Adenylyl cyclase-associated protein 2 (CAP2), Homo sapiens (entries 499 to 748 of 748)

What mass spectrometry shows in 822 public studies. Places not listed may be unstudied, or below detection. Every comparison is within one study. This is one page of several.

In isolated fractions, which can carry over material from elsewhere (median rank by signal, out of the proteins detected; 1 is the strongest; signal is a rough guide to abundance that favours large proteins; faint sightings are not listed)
* cerebral cortex, microvessels — no. 850 of 6100 (1 study)
* glioblastoma cells, culture medium — no. 550 of 2300 (1 study)
* Huh7 cells, cytoplasm — no. 910 of 5700 (1 study)
* hippocampus, lysis buffer extract — no. 790 of 4300 (1 study)
* spinal cord, synaptoneurosomes — no. 910 of 5500 (1 study)
* IMR-90 cells, soluble fraction — no. 1000 of 7100 (1 study)
* MDA-MB-231 cells, cytosol — no. 850 of 4200 (1 study)
* iPSC-derived astrocytes, extracellular vesicles (Homo sapiens with JC polyomavirus) — no. 790 of 3600 (1 study)
* aorta, whole extract — no. 580 of 2000 (1 study)
* MDA-MB-231 cells, sheddome supernatant — no. 590 of 2100 (1 study)
* fetal cortex cerebroids, cellular CHAPS-soluble fraction — no. 680 of 2700 (1 study)
* white matter, extracellular vesicles — no. 790 of 3500 (1 study)
* hippocampus, RIPA buffer extract — no. 960 of 4200 (1 study)
* iPSC-derived astrocytes, culture medium — no. 890 of 3100 (1 study)
* HEK293F cells, cytoplasm — no. 1500 of 5700 (1 study)

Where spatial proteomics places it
* cytosol (UniProt gives cell membrane) — U2OS cells, HFFF2 cells, iNeurons, CFBE41o- cells, A549 cells
* cytoplasm (UniProt gives cell membrane) — MRC-5 cells, fibroblasts

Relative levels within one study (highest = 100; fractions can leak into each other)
* soft tissue cancer cell lines 100, kidney cancer cell lines 99, thyroid cancer cells 96, biliary tract cancer cell lines 92, down to haematopoietic and lymphoid cancer cell lines 22
* MDA-MB-157 cells 100, T47D cells 56, BT-20 cells 45, HCC1419 cells 43, down to HCC1143 cells 27
* MDA-MB-231 cells 100, BT-549 cells 85, MDA-MB-468 cells 80, HCC1599 cells 53, down to SUM185PE cells 40
* hepatic stellate cells 100, liver sinusoidal endothelial cells 1
* foreskin fibroblasts 100, embryoid bodies 61, induced pluripotent stem cells 25
* foreskin fibroblasts 100, embryoid bodies 93, embryonic stem cells 51
* foreskin fibroblasts 100, embryoid bodies 59, embryonic stem cells 34
* Caki-2 cells 100, Caki-1 cells 50, ACHN cells 49, A-498 cells 40
* G-361 cells 100, RPMI-7951 cells 92, SH-4 cells 92, SK-MEL-3 cells 65, down to A375 cells 30
* 697 cells 100, COG-LL-402h cells 72, TMD5 cells 68, COG-LL-319h cells 66, down to LC4-1 cells 7
* COR-L24 cells 100, KYSE-270 cells 19, SU.86.86 cells 4
* iPSC-derived endothelial cells 100, induced pluripotent stem cells 11
* white adipose tissue 100, adipocytes 100, stromal vascular fraction 14
* RPE1 cells 100, U2OS cells 54, HEK293T cells 19, HCT116 cells 12
* SNU-387 cells 100, HLF cells 98, HLE cells 84, PH5CH hepatocytes 76, down to HuH-6 cells 20
* NCI-H2030 cells 100, LPS141 cells 95, NCI-H1975 cells 89, SK-MEL-147 cells 74, down to SK-MEL-2 cells 6
* PANC-1 cells 100, SW1990 cells 64, MIA PaCa-2 cells 63, AsPC-1 cells 49, down to HPAC cells 1
* GAMG cells 100, U2OS cells 55, A549 cells 40, MCF7 cells 37, down to Jurkat cells 4
* SNU-387 cells 100, HLF cells 99, HLE cells 85, PH5CH cells 76, down to Huh-6 cells 21
* NCI-H23 cells culture medium 100, NCI-H1975 cells culture medium 31, NCI-H1437 cells culture medium 23
* pancreatic stellate cells 100, PANC-1 and stellate cell co-culture 30, PANC-1 cells 26
* KURAMOCHI cells 100, SK-OV-3 cells 69, JHOC-5 cells 56, CaOV3 cells 49, down to NIH:OVCAR-3 cells 17
* fractions of neural stem cells: cytosol 100, whole 69, nucleus 22
* fractions of MDA-MB-231 cells: large extracellular vesicles 100, blebbisomes 75, motile vesicles 61, small extracellular vesicles 42

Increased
* human 22Rv1 prostate cancer cells vs human RWPE-1 benign prostate epithelial cells; 22Rv1 prostate cancer cells vs benign RWPE-1 cells, both in MEM: 1.9× (n=3)
* human ASC/TERT1 adipose-derived mesenchymal stem cells carrying an empty vector; osteogenic induction for 14 days vs growth medium (day 0), mock control cells: 19× (n=3)
* human ASC/TERT1 adipose-derived mesenchymal stem cells carrying a control shRNA vector; osteogenic induction for 14 days vs growth medium (day 0), control shRNA cells: 12× (n=3)
* chromatin fraction of human BLaER1 cells; 24 h after induction vs uninduced, both DMSO vehicle: 4.2× (n=3)
* human BT-549 breast cancer cells vs human MCF-10A breast epithelial cells; BT-549 triple-negative breast cancer cells vs non-tumorigenic MCF-10A cells: 5× (n=9)
* human cerebral organoids derived from stem cells; day 25 vs day 0 of differentiation: 1.4× (n=4)
* human cerebral organoids derived from stem cells; day 43 vs day 0 of differentiation: 1.5× (n=4)
* human cerebral organoids derived from stem cells; day 70 vs day 0 of differentiation: 1.5× (n=4)
* human cerebral organoids derived from stem cells; day 120 vs day 0 of differentiation: 1.7× (n=4)
* 10-week cortical organoids differentiated from human induced pluripotent stem cells vs human induced pluripotent stem cells (UCLiOO017-A-1 line); cortical organoids (IDMA medium) vs undifferentiated iPSCs: 11× (n=3)
* 10-week cortical organoids differentiated from human induced pluripotent stem cells vs human induced pluripotent stem cells (UCLiOO017-A-1 line); cortical organoids (BrainPhys medium) vs undifferentiated iPSCs: 10× (n=3)
* embryoid bodies differentiated from human hi12 iPSCs vs human hi12 induced pluripotent stem cells; embryoid bodies vs iPSCs: 2.2× (n=3)
* embryoid bodies differentiated from human H9 embryonic stem cells vs human H9 embryonic stem cells; embryoid body differentiation vs undifferentiated stem cells: 1.8× (n=3)
* embryoid bodies differentiated from human HS980 embryonic stem cells vs human HS980 embryonic stem cells; embryoid body differentiation vs undifferentiated stem cells: 1.7× (n=3)
* human EW-1 Ewing sarcoma cells with doxycycline-inducible EWSR1-FLI1 shRNA; doxycycline-induced EWSR1-FLI1 knockdown vs untreated: 1.9× (n=3)
* human EW-3 Ewing sarcoma cells with doxycycline-inducible EWSR1-ERG shRNA; doxycycline-induced EWSR1-ERG knockdown vs untreated: 2.3× (n=3)
* laser-microdissected epithelial cells from human fallopian tube lesions and high-grade serous carcinoma; invasive carcinoma vs FOXJ1-negative epithelium: 1.7× (n=6)
* human GSC456 glioblastoma stem cells; YRDC knockdown vs control knockdown, both in high threonine medium: 1.4× (n=4)
* human HCC827 lung adenocarcinoma cells; gefitinib-resistant HCC827/GR vs parental HCC827: 6.4× (n=3)
* human Flp-In T-REx HEK293 cells inducibly expressing V5-FLAG-tagged GCase or empty vector; E326K GCase overexpression vs empty vector: 1.4× (n=2)
* human Flp-In T-REx HEK293 cells inducibly expressing V5-FLAG-tagged GCase or empty vector; L444P GCase overexpression vs empty vector: 1.5× (n=2)
* human HEK293 Flp-In T-REx cells; ATP5MG-tFT expression vs no fusion protein: quantified only in ATP5MG-tFT (n=4)
* human HEK293 cells; COX6B1 knockout vs wild type: 1.9× (n=3)
* human HEK293 cells; ATP5F1B knockout vs wild type: 1.9× (n=3)
* human HEK293T cells; chronic heat stress 39 °C for 4 days vs 37 °C, Hsp90α knockout: 3.2× (n=3)
* human HEK293T cells; chronic heat stress 39 °C for 4 days vs 37 °C, Hsp90β knockout: 1.9× (n=3)
* immature hepatocytes (day 16 of differentiation) derived from human embryonic stem cells; HNF4A DNA-binding domain deletion vs wild type, at day 16: 2.1× (n=4)
* human HepG2 cells; JMJD5 (KDM8) knockout vs wild type: 1.8× (n=3)
* human HT-1080 fibrosarcoma cells; miR-940 overexpression vs control pre-miR transfection: 2.2× (n=4)
* human HT-1080 cells; PSTK knockout vs wild type: 1.7× (n=5)
* human HT-1080 cells; PSTK knockout vs wild type, both treated with BSO: 2.9× (n=5)
* human hTERT RPE-1 retinal pigment epithelial cells; ionizing radiation-induced senescence vs proliferating cells: 2× (n=4)
* human Huh7 hepatoma cells; SARS-CoV infection (48 h) vs mock: 1.3× (n=3)
* induced hepatocytes differentiated from human iPSCs in culture vs human induced pluripotent stem cells; induced hepatocytes vs iPSCs, both control: 2.7× (n=5)
* human hiPSC-derived Ngn2-induced neurons vs human hiPSCs; Ngn2-induced neurons (18 days) vs hiPSCs: 8.1× (n=2)
* human iPSC-derived NGN2-induced glutamatergic neurons; differentiation time point 10 vs time point 1: 4.4× (n=2)
* H9 human embryonic stem cells differentiating into induced neurons by NGN2 induction; day 2 vs day 0 of neuronal differentiation: 1.4× (n=2)
* H9 human embryonic stem cells differentiating into induced neurons by NGN2 induction; day 4 vs day 0 of neuronal differentiation: 1.7× (n=2)
* H9 human embryonic stem cells differentiating into induced neurons by NGN2 induction; day 6 vs day 0 of neuronal differentiation: 1.8× (n=2)
* H9 human embryonic stem cells differentiating into induced neurons by NGN2 induction; day 8 vs day 0 of neuronal differentiation: 2× (n=2)
* H9 human embryonic stem cells differentiating into induced neurons by NGN2 induction; day 10 vs day 0 of neuronal differentiation: 1.7× (n=2)
* human iPSC-derived NGN2-induced glial-free excitatory neurons (igNeurons) differentiated from iPSCs; 9 days of differentiation vs undifferentiated iPSCs: 7× (n=3)
* human iPSC-derived NGN2-induced glial-free excitatory neurons (igNeurons) differentiated from iPSCs; day 40 neurons vs undifferentiated iPSCs: 4.7× (n=3)
* human iPSC-derived cells carrying doxycycline-inducible NGN2, cultured feeder-free; day 7 of neuronal induction vs undifferentiated iPSCs: 4.7× (n=3)
* human iPSC-derived cells carrying doxycycline-inducible NGN2, cultured feeder-free; day 14 of neuronal induction vs undifferentiated iPSCs: 4.7× (n=3)
* human iPSC-derived cardiomyocytes; day 60 vs day 5 of maturation, wild type: 6.7× (n=3)
* human iPSC-derived cardiomyocytes; day 60 vs day 5 of maturation, cTnC D65A mutant: 5.3× (n=3)
* human iPSC-derived endothelial cells vs human induced pluripotent stem cells; iPSC-derived endothelial cells (day 21) vs undifferentiated iPSCs: 8× (n=3)
* human induced pluripotent stem cells differentiated into keratinocytes in culture; passage 0 vs day 17 of differentiation: 1.6× (n=5)
* human KOLF2.1J iPSCs differentiated into neurons in culture; day 7 of neuronal differentiation vs undifferentiated iPSCs: 1.8× (n=5)
* human KOLF2.1J iPSCs differentiated into neurons in culture; day 10 of neuronal differentiation vs undifferentiated iPSCs: 3.4× (n=5)
* human KOLF2.1J iPSCs differentiated into neurons in culture; day 14 of neuronal differentiation vs undifferentiated iPSCs: 4.1× (n=5)
* human KOLF2.1J iPSCs differentiated into neurons in culture; day 21 of neuronal differentiation vs undifferentiated iPSCs: 4.5× (n=5)
* human KOLF2.1J iPSCs differentiated into neurons in culture; day 28 of neuronal differentiation vs undifferentiated iPSCs: 4.1× (n=5)
* human Ff-I01 iPSCs differentiated into hepatocyte-like cells in 2D culture; day 4 of differentiation vs day 0 iPSCs: 1.3× (n=2)
* kidney organoids differentiated from human induced pluripotent stem cells; day 34 vs day 22 of differentiation: 2× (n=3)
* immortalized human KM155C25 skeletal muscle satellite cells; differentiation day 1 (24 h) vs proliferating myoblasts (day -1): 1.4× (n=3)
* immortalized human KM155C25 skeletal muscle satellite cells; differentiation day 2 (48 h) vs proliferating myoblasts (day -1): 2× (n=3)
* immortalized human KM155C25 skeletal muscle satellite cells; differentiation day 3 (72 h) vs proliferating myoblasts (day -1): 2.6× (n=3)
* immortalized human KM155C25 skeletal muscle satellite cells; differentiation day 4 (96 h) vs proliferating myoblasts (day -1): 2.9× (n=3)
* liver tissue from patients with hepatocellular carcinoma; hepatocellular carcinoma tumor vs adjacent non-tumor tissue: 8× (n=124)
* liver tissue of hepatocellular carcinoma patients; hepatocellular carcinoma tumor vs matched adjacent non-tumor tissue: 2.9× (n=8)
* RIPA-soluble protein fraction of human liver tissue; severe alcohol-related hepatitis vs healthy liver: 1.9× (n=11)
* human LNCaP prostate cancer cells vs human RWPE-1 benign prostate epithelial cells; LNCaP prostate cancer cells vs benign RWPE-1 cells, both in MEM: 7.9× (n=3)
* human LNCaP cells grown in charcoal-stripped serum medium; 10 nM R1881 vs ethanol vehicle: 3.6× (n=3)
* human MCF10A cells; TGF-β1 (10 days) vs untreated: 1.7× (n=2)
* human MDA-MB-231 breast cancer cells; palbociclib (7 days) vs DMSO, in serum-containing medium: 1.6× (n=2)
* human MDA-MB-231 breast cancer cells; palbociclib (7 days) vs DMSO, serum-free medium for the last 24 h: 1.7× (n=3)
* serum-free culture medium of human MDA-MB-231 breast cancer cells; palbociclib (7 days) vs DMSO: 1.9× (n=3)
* human MDA-MB-231 breast cancer cells vs human MCF-10A breast epithelial cells; MDA-MB-231 triple-negative breast cancer cells vs non-tumorigenic MCF-10A cells: 8.6× (n=9)
* human MDA-MB-231 triple-negative breast cancer cells; radioresistant vs parental (radiosensitive): 1.8× (n=3)
* human MO3.13 oligodendroglial cell line; PMA (96 h) vs untreated: 2.1× (n=3)
* human MO3.13 oligodendroglial cell line; PMA vs untreated: 2.2× (n=3)
* human iPSC-derived patterned motor neurons; differentiation time point 10 vs time point 1: 3.5× (n=2)
* primary human myotubes differentiated in culture from skeletal muscle myoblasts in serum-free medium; day 10 vs day 1 of differentiation, without IGF1: 2.6× (n=4)
* primary human myotubes differentiated in culture from skeletal muscle myoblasts in serum-free medium; day 10 vs day 1 of differentiation, with IGF1: 3.2× (n=4)
* 3D neural stem cell spheroids derived from human SBAD2 iPSCs by neural induction vs human SBAD2 induced pluripotent stem cells; day 21 neural stem cells vs day 0 iPSCs: quantified only in D21 control (n=5)
* human OCI-Ly18 diffuse large B cell lymphoma cells; DOT1L inhibitor plus EZH2 inhibitor vs DMSO: 2.1× (n=4)
* human PC3 prostate cancer cells vs human RWPE-1 benign prostate epithelial cells; PC3 prostate cancer cells vs benign RWPE-1 cells, both in MEM: 9.8× (n=3)
* human POE Ewing sarcoma cells with doxycycline-inducible EWSR1-FLI1 shRNA; doxycycline-induced EWSR1-FLI1 knockdown vs untreated: 2× (n=3)
* human RD embryonal rhabdomyosarcoma cells; STAU1 knockdown vs control: 2× (n=3)
* human ReNcell neural stem cells differentiated into neurons; day 8 vs day 0 of neuronal induction, 2D culture: 1.8× (n=2)
* human ReNcell neural stem cells differentiated into neurons; day 18 vs day 0 of neuronal induction, 2D culture: 1.9× (n=2)
* human RKO colorectal cancer cells; miR-497-5p mimic vs negative control mimic: 1.8× (n=3)
* human SH-SY5Y neuroblastoma cells; heterozygous USP7 knockout vs wild type, undifferentiated: 1.8× (n=3)
* human SH-SY5Y neuroblastoma cells; FT671 vs DMSO, undifferentiated: 2.6× (n=3)
* human SH-SY5Y neuroblastoma cells; retinoic acid in 3% FBS for 6 days vs undifferentiated: 1.6× (n=3)
* human SH-SY5Y neuroblastoma cells; retinoic acid then retinoic acid plus TPA in 3% FBS for 6 days vs undifferentiated: 1.6× (n=3)
* full-thickness skin biopsies from leg wounds of healthy older adults; 2 days after wounding vs 1 day after wounding: 1.3× (n=14)
* human SK-MEL-2 melanoma cells; CDS2 knockout vs control sgRNA: 2.9× (n=4)
* human pluripotent stem cells differentiating into cerebral organoids; 4 days vs 0 min of differentiation: 1.7× (n=4)
* human pluripotent stem cells differentiating into cerebral organoids; 8 days vs 0 min of differentiation: 2.1× (n=4)
* human SUM159 breast cancer cells; MZ1-resistant vs parental: 2.9× (n=4)
* intact dorsal forebrain-enriched telencephalic organoids grown from human H9 embryonic stem cells; day 60 vs day 40: 1.5× (n=3)
* human naive pluripotent stem cells differentiated in 2D culture toward trophectoderm; 2% DMSO vs N2B27 medium without DMSO: 1.6×
* human WERI-RB1 retinoblastoma cells; etoposide-resistant WERI-ETOR vs parental WERI-RB1: quantified only in WERI-ETOR (n=5)

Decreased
* human A375 melanoma cells; CR-1-31-B (10 nM, 36 h) vs DMSO: 1.5× (n=4)
* primary human brain astrocytes cultured from healthy cortical tissue; SARS-CoV-2 infection vs mock: 1.6× (n=3)
* primary human brain astrocytes cultured from healthy cortical tissue; HIV-1 and SARS-CoV-2 co-infection vs mock: 2× (n=3)
* brain tissue from human donors; c9+FTLD-TDP vs healthy control: 2.1× (n=10)
* surgically resected breast tissue from patients with triple-negative breast cancer; triple-negative breast tumor vs matched adjacent non-tumor tissue: 1.7× (n=9)
* brain microvessels isolated from post-mortem human cortex; development group (neonates and infants) vs children and adults: 2.4× (n=10)
* formalin-fixed paraffin-embedded tissue from colorectal cancer patients; primary colorectal cancer tumour vs normal colon tissue: 2.4× (n=16)
* colon tissue from colorectal cancer patients; colorectal cancer tumor vs adjacent normal tissue: 2.9× (n=45)
* colorectal adenocarcinoma tissue of colorectal cancer patients vs colonic mucosa of colorectal cancer patients; colorectal adenocarcinoma vs matched benign colonic mucosa: 3.1× (n=15)
* normal human dermal fibroblasts cultured in vitro; conversion into adipocyte-like cells vs non-converted fibroblasts: 1.9× (n=6)
* human neocortex-derived neuroepithelial stem cell cultures; 30 days of differentiation vs undifferentiated stem cells: 4.8× (n=3)
* human neocortex-derived neuroepithelial stem cell cultures; 60 days of differentiation vs undifferentiated stem cells: 5.7× (n=3)
* human neocortex-derived neuroepithelial stem cell cultures; 90 days of differentiation vs undifferentiated stem cells: 4.3× (n=3)
* human neocortex-derived neuroepithelial stem cell cultures; 120 days of differentiation vs undifferentiated stem cells: 2.9× (n=2)
* adipocytes differentiated in culture from stromal vascular fraction cells of human subcutaneous adipose tissue; rosiglitazone vs solvent control: 1.9× (n=7)
* frontal cortex tissue homogenates from human donors; cerebral amyloid angiopathy vs non-demented controls (Braak 0-3): 1.7× (n=5)
* human HCT116 colorectal cancer cells; BRG1 knockout after 8 months vs early time point: 1.9× (n=2)
* human HEK293 cells grown on glucose medium; Orf9b expression vs mock, in TOM70 knockdown cells: quantified only in TOM70 KD mock (n=4)
* human HEK293 wild-type cells; hypoxia (1% O2, 1 week) vs normoxia (21% O2): 1.5× (n=3)
* 3D spheroids of primary human hepatocytes; serum-free substitute vs fetal bovine serum at seeding, 1 week culture: 1.8× (n=4)
* human HFF-1 foreskin fibroblasts; HCMV infection (48 h) vs mock, in wild-type cells: 1.6× (n=4)
* human HFF-1 foreskin fibroblasts; HCMV infection (72 h) vs mock, in wild-type cells: 2× (n=4)
* human HFF-1 foreskin fibroblasts; HCMV infection (72 h) vs mock, in ZAP knockout cells: 1.8× (n=4)
* human HMC3 microglial cells; narciclasine (24 h) vs DMSO: 2× (n=3)
* human HMC3 microglial cells; Torin2 (24 h) vs DMSO: 1.7× (n=3)
* human induced pluripotent stem cells 201B7 vs human dermal fibroblasts HDF1388 in culture; iPSC 201B7 vs parental dermal fibroblasts: 2.7× (n=3)
* infrarenal abdominal aorta tissue from human adults; aneurysm tissue without thrombus vs control aorta: 4.9× (n=5)
* human Ff-I01 iPSCs differentiated into hepatocyte-like cells in 2D culture; day 11 of differentiation vs day 0 iPSCs: 1.4× (n=3)
* human Ff-I01 iPSCs differentiated into hepatocyte-like cells in 2D culture; day 13 of differentiation vs day 0 iPSCs: 1.7× (n=3)
* human JMSU1 bladder cancer cells; erdafitinib-resistant vs parental: 1.5× (n=3)
* human K029A melanoma cells; chronic BRAF-inhibitor resistant vs parental, both DMSO-treated: 1.9× (n=3)
* human MCF7 breast cancer cells; tamoxifen-resistant (TAMR) vs parental, both serum-starved and unstimulated: 3.8× (n=3)
* human MCF7 breast cancer cells; long-term estrogen-deprived (LTED) cells in their own estrogen-free medium vs parental cells in normal medium: 1.8× (n=3)
* human MCF7 breast cancer cells; tamoxifen-resistant (TAMR) cells with 4-hydroxytamoxifen vs parental cells in normal medium: 2.6× (n=3)
* human MCF7 breast cancer cells; long-term estrogen deprivation vs parental regular medium: 1.8× (n=3)
* pancreatic cells differentiated in vitro from human embryonic stem cell line HUES8; day 59 duct-like organoids vs day 13 pancreatic progenitors: 2.2× (n=3)
* human PaTu-8902 pancreatic cancer cells; 500 nM brequinar (7 days) vs DMSO: 1.5× (n=3)
* human PaTu-8902 pancreatic cancer cells; 5 uM brequinar (7 days) vs DMSO: 1.4× (n=3)
* human PC-3 prostate cancer cells; long-term zinc treatment vs untreated: 2.4× (n=3)
* in vitro differentiated human SGBS adipocytes; rosiglitazone vs DMSO (8 days): 1.7× (n=3)
* in vitro differentiated human SGBS adipocytes; 10 µM TBBPA vs DMSO (8 days): 1.7× (n=4)
* in vitro differentiated human SGBS adipocytes; 10 µM TCBPA vs DMSO (8 days): 2× (n=4)
* human SKOV3-IP1 ovarian cancer cells; 500 nM decitabine vs untreated: 1.5× (n=3)
* PMA-differentiated human THP-1 macrophages vs human THP-1 cells; PMA-differentiated M0 macrophages vs undifferentiated THP-1 monocytes: 2.1× (n=3)
* human U-2 OS osteosarcoma cells; 32 °C vs 37 °C in non-silencing control cells: 1.6× (n=4)
* human UM-Chor1 chordoma cells expressing Cas9; TBXT-inhibiting DARPin D4 vs control DARPin E3_5, both with non-targeting sgRNA: 2.2× (n=3)
* human UM-Chor1 chordoma cells expressing Cas9; TBXT-inhibiting DARPin D4 vs control DARPin E3_5, both with IGFBP3 knockout: 2.1× (n=3)
* human WPMY-1 prostate stromal cells; miR-141 overexpression vs scrambled control: quantified only in Scrambled control (n=3)

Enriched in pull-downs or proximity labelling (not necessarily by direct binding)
* co-immunoprecipitates from transfected human cells; IL-12alpha co-IP vs empty vector, both UV-irradiated: 3.5× (n=3)
* co-immunoprecipitates from transfected human cells; IL-23alpha co-IP vs empty vector, both UV-irradiated: 3.3× (n=3)
* APEX2 proximity-labelling streptavidin pull-downs from human HEK293 Flp-In T-REx cells; APEX2-ULK1 vs APEX2 alone, both with non-targeting siRNA: 8.4× (n=3)
* APEX2 proximity-labelling streptavidin pull-downs from human HEK293 Flp-In T-REx cells; APEX2-ULK1 vs APEX2 alone, both with FIP200 siRNA: 2.6× (n=3)
* APEX2 proximity-labelling streptavidin pull-downs from human U2OS Flp-In T-REx cells expressing mitochondria-anchored FRB-FIS1; APEX2-ULK1 wild type vs APEX2 alone, both tethered to mitochondria: quantified only in ULK1 wild-type (n=3)

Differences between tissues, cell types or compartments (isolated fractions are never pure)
* Homo sapiens A549 cells; late vs early endosomes, infected without amphotericin B: 1.9× higher (n=3)
* Homo sapiens; primary adipocytes vs stromal vascular fraction: 7.3× higher (n=7)
* guanidine-HCl extracts of thoracic aortic aneurysm tissue from patients; anion exchange late peak vs early peak: 2.2× higher (n=3)
* cortical brain tissue of healthy adult humans; isolated cerebral vessels vs bulk cortical tissue: 6.3× lower (n=4)
* microdissected layers of human developing neocortex; cortical plate vs ventricular zone: 3.3× higher (n=4, technical repeats)
* Homo sapiens; cultured fibroblasts vs cultured keratinocytes: quantified only in fibroblasts (n=5)
* Homo sapiens; fibroblasts vs iPSCs: 3.6× higher (n=3)
* Homo sapiens; foreskin fibroblasts vs H9 embryonic stem cells: 1.9× higher (n=3)
* Homo sapiens; foreskin fibroblasts vs HS980 embryonic stem cells: 2.9× higher (n=3)
* Homo sapiens; immortalized HCMEC/D3 cells vs primary HBMVEC: 2× higher (n=3)
* Homo sapiens HEK293F cells; nuclear fraction vs cytoplasmic fraction: 3.6× lower (n=4)
* Homo sapiens; hepatic stellate cells vs hepatocytes: quantified only in Stellate cells (n=3)
* Homo sapiens; HepG2 cells vs PH5CH hepatocytes: 1.8× lower (n=3)
* Homo sapiens iPSC-derived cortical neurons; neurites vs somata, wild-type ZNF804A: 2.3× higher (n=5)
* Homo sapiens; KURAMOCHI vs OVSAHO cells: 2.1× higher (n=6)
* Homo sapiens; KURAMOCHI vs NIHOVCAR3 cells: 5.5× higher (n=6)
* Homo sapiens; KURAMOCHI vs CAOV3 cells: 1.9× higher (n=6)
* sorted cells of the IDH1-mutant astrocytoma-derived line LGG275 after growth factor withdrawal; CD44-negative GLAST-negative oligodendrocyte-like cells vs CD44-positive GLAST-positive astrocyte-like cells: 2.8× lower (n=3)
* human neural stem cells; nucleus vs whole cell input: 3.2× lower (n=4)
* human neural stem cells; nucleus vs cytosol: 4.4× lower (n=4)
* Homo sapiens; hSYN1::dTomato+ neurons vs SOX2::EGFP+ progenitors at day 60: 1.7× higher (n=3)
* Homo sapiens; hSYN1::dTomato+ neurons vs SOX2::EGFP+ progenitors at day 120: 1.3× higher (n=3)
* Homo sapiens; subacromial bursa vs supraspinatus tendon: 1.6× higher (n=7)
* Homo sapiens; whole adipose tissue vs stromal vascular fraction: 7.7× higher (n=7)

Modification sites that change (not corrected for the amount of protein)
* S256 phosphorylation (P40123): human pluripotent stem cells differentiating into cerebral organoids; 4 days vs 0 min of differentiation: 1.4× higher (n=4)
* S256 phosphorylation (P40123): human pluripotent stem cells differentiating into cerebral organoids; 8 days vs 0 min of differentiation: 1.8× higher (n=4)
* S257 phosphorylation (P40123): human PANC-1 pancreatic carcinoma cells; vvDD-IL2 vaccinia virus infection vs mock: 1.5× lower (n=4)
* S257 phosphorylation (P40123): human RPE-1 retinal pigment epithelial cells; DYRK1A(WT)-SFB overexpression vs parental: 1.9× lower (n=4)
* S257 phosphorylation (P40123): human RPE-1 retinal pigment epithelial cells; kinase-dead DYRK1A(K188R)-SFB vs wild-type DYRK1A-SFB overexpression: 3× higher (n=4)
* S257 phosphorylation (P40123): human pluripotent stem cells differentiating into cerebral organoids; 4 days vs 0 min of differentiation: 1.3× higher (n=4)
* S257 phosphorylation (P40123): human pluripotent stem cells differentiating into cerebral organoids; 8 days vs 0 min of differentiation: 1.7× higher (n=4)
* S301 phosphorylation (P40123): human MIA PaCa-2 pancreatic cancer cells; MRTX1257 (24 h) vs DMSO: 1.5× lower (n=4)
* S301 phosphorylation (P40123): human OVCAR5 ovarian cancer cells; cisplatin for 24 h vs untreated, V5-CT45 cells: 5.4× higher (n=4)
* S301 phosphorylation (P40123): human PANC-1 pancreatic carcinoma cells; vvDD-IL2 vaccinia virus infection vs mock: 1.4× lower (n=4)
* S301 phosphorylation (P40123): human pancreatic ductal adenocarcinoma cells; copanlisib plus subasumstat (24 h) vs vehicle control (24 h): 1.8× lower (n=3)
* S301 phosphorylation (P40123): human retinal pigment epithelial cells; USP7 inhibitor (4 h) vs untreated: 1.4× lower (n=2)
* S301 phosphorylation (P40123): human retinal pigment epithelial cells; okadaic acid vs untreated: 1.6× lower (n=3)
* S301 phosphorylation (P40123): human RPE1 epithelial cells; DYRK1B-SFB overexpression (doxycycline, 36 h) vs DYRK1B control line: 3.5× lower (n=2)
* S301 phosphorylation (P40123): human RPE-1 retinal pigment epithelial cells; DYRK1A(WT)-SFB overexpression vs parental: 2.1× lower (n=4)
* S301 phosphorylation (P40123): human RPE-1 retinal pigment epithelial cells; kinase-dead DYRK1A(K188R)-SFB vs wild-type DYRK1A-SFB overexpression: 2.5× higher (n=4)
* S301 phosphorylation (P40123): human U2OS cells; longdaysin (10 µM, 48 h) vs DMSO: 1.3× lower (n=3)
* S305 phosphorylation (P40123): human 59M ovarian cancer cells; CT45 siRNA vs control siRNA, untreated: 1.5× higher (n=4)
* S305 phosphorylation (P40123): human U251 glioblastoma cells; 10 µM L41 (72 h) vs untreated: 2.3× lower (n=4)
* S309 phosphorylation (P40123): human 59M ovarian cancer cells; CT45 siRNA vs control siRNA, untreated: 2.1× higher (n=4)
* S309 phosphorylation (P40123): human A549-ACE2 cells; SARS-CoV-2 infection (24 h) vs mock: 4.4× higher (n=3)
* S309 phosphorylation (P40123): human NCI-H358 lung cancer cells; MRTX1257 (72 h) vs DMSO: 1.4× higher (n=4)
* S309 phosphorylation (P40123): human foreskin fibroblast HFF-1 cells; monkeypox virus infection (12 h) vs mock: 1.9× higher (n=5)
* S309 phosphorylation (P40123): human foreskin fibroblast HFF-1 cells; monkeypox virus infection (24 h) vs mock: 2.3× higher (n=5)
* S309 phosphorylation (P40123): human MIA PaCa-2 pancreatic cancer cells; MRTX1257 (24 h) vs DMSO: 1.4× higher (n=4)
* S309 phosphorylation (P40123): human retinal pigment epithelial cells; okadaic acid vs untreated: 1.3× higher (n=3)
* S309 phosphorylation (P40123): human pluripotent stem cells differentiating into cerebral organoids; 8 days vs 0 min of differentiation: 2.6× higher (n=4)
* S312 phosphorylation (P40123): human HepG2 cells; 10% serum (10 min) vs untreated: 2× lower (n=4)
* S312 phosphorylation (P40123): human RPE1 epithelial cells; DYRK1B-SFB overexpression (doxycycline, 36 h) vs DYRK1B control line: 1.5× lower (n=2)
* S312 phosphorylation (P40123): differentiated human SGBS adipocytes at day 12 vs human SGBS preadipocytes; differentiated adipocytes (solvent) vs preadipocytes: 14× lower (n=4)
* T307 phosphorylation (P40123): human 59M ovarian cancer cells; CT45 siRNA vs control siRNA, untreated: 3.3× higher (n=4)
* T307 phosphorylation (P40123): human 59M ovarian cancer cells; CT45 siRNA vs control siRNA, carboplatin: 3.8× higher (n=4)
* T311 phosphorylation (P40123): human 59M ovarian cancer cells; CT45 siRNA vs control siRNA, untreated: 5.3× higher (n=4)
* T311 phosphorylation (P40123): human OVCAR5 ovarian cancer cells; cisplatin for 24 h vs untreated, V5-CT45 cells: 9.8× lower (n=4)
* T311 phosphorylation (P40123): human PANC-1 pancreatic carcinoma cells; vvDD-IL2 vaccinia virus infection vs mock: 1.3× lower (n=4)
* T311 phosphorylation (P40123): human pluripotent stem cells differentiating into cerebral organoids; 8 days vs 0 min of differentiation: 1.9× higher (n=4)